Rat NR8383 macrophages treated with 10 µg/ml Poly(I:C) versus untreated cells

Poly(I:C), a synthetic double-stranded RNA analogue, activates Toll-like receptor 3 and drives interferon and pro-inflammatory responses in macrophages. Rat NR8383 alveolar macrophages were stimulated with 10 µg/ml Poly(I:C) for 24 h in serum-free medium and their whole-cell proteome was compared with that of unstimulated cells.

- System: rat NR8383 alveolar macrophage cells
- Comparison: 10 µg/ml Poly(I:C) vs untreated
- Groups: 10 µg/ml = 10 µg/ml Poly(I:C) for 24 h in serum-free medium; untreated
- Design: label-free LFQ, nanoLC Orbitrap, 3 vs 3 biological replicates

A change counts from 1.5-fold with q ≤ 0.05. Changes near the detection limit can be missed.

Of 1259 proteins compared, 5 were higher and 1 lower in “10 µg/ml” than in “untreated”.

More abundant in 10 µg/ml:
symbol	accession	fold
Mx1	P18588	85x
Oasl	G3V645	23x
Gbp2	Q63663	5.5x
Gch1	P22288	5.1x
Emb	O88775	2.2x

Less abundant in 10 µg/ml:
gene	accession	fold
Gpnmb	Q6P7C7	3.9x

Increases are dominated by interferon-stimulated proteins (Mx1, Oasl, Gbp2, GTP cyclohydrolase 1). The decrease in Gpnmb, a glycoprotein associated with anti-inflammatory macrophages and dampening of T-cell responses, fits a shift toward a pro-inflammatory state.